# NP_001173223.1 (apolipoprotein A-II precursor) in Sus scrofa

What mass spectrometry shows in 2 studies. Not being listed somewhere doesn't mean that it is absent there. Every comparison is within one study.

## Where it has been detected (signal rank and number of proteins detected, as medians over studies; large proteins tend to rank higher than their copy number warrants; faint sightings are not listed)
- skeletal muscle: no. 880 of 1400 (1 study)
- skeletal muscle (thigh): no. 990 of 1700 (1 study)
- heart: no. 1100 of 1700 (1 study)